**RHTO_00084, Integral membrane protein, Rhodotorula toruloides [M7X5P7]**

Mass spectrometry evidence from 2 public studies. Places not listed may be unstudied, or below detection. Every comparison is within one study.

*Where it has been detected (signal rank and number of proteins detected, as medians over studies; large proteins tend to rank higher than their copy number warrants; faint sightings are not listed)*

- cultured cells — no. 1400 of 3000 (2 studies, 1300 to 1500)

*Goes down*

- xylose vs glucose as sole carbon source, in Rhodotorula toruloides CBS 14 cells grown in batch bioreactor cultures under nitrogen limitation: 2.3x (n=3)
- 120 h stationary phase vs 48 h exponential phase, in Rhodotorula toruloides cells grown on xylose in batch bioreactors: 1.8x (n=3)